# HexCer 41:1;O2

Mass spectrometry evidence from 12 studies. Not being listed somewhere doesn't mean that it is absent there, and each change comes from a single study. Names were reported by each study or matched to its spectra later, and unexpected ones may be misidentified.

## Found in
* left ventricle (Homo sapiens): 2 studies
* skeletal muscle (Danio rerio): 1 study
* 22Rv1 cells (Homo sapiens): 1 study
* A375 cells (Homo sapiens): 1 study
* frontal cortex (Homo sapiens): 1 study
* RCC4 cells (Homo sapiens): 1 study
* brain (Mus musculus): 1 study
* brown adipose tissue (Mus musculus): 1 study
* ear skin (Mus musculus): 1 study
* eye (Mus musculus): 1 study
* kidney (Mus musculus): 1 study
* liver (Mus musculus): 1 study
* testis (Mus musculus): 1 study
* white adipose tissue (Mus musculus): 1 study
* adipose tissue (Mus musculus): 1 study
* heart (Mus musculus): 1 study
* blood plasma (Rattus norvegicus): 1 study
* optic tectum (Xenopus laevis): 1 study

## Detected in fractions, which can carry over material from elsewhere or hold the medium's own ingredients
* frontal cortex, extracellular vesicles (Homo sapiens): 1 study

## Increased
* heart of 75-day-old mice; CHCHD10 S55L mutant vs wild type, both on control diet: 2.3× (n=8)

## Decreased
* human A375 melanoma cells; vemurafenib-resistant vs parental: 1.9× (n=4)
* human A375 melanoma cells; ranolazine vs no ranolazine, in vemurafenib-resistant cells: 4.8× (n=4)